# PBANKA_0603200 (eukaryotic translation initiation factor 5A, putative), Plasmodium berghei

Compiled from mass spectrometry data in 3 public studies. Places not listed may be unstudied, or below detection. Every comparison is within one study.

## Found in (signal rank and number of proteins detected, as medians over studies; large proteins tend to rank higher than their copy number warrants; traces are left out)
- zygotes — no. 38 of 1200 (1 study)
- salivary gland (Anopheles gambiae with Plasmodium berghei) — no. 1000 of 3000 (1 study)
- schizonts — no. 1100 of 1800 (1 study)

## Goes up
- Plasmodium berghei infection vs uninfected, in salivary glands of adult female Anopheles gambiae mosquitoes: quantified only in P. berghei infected (n=3)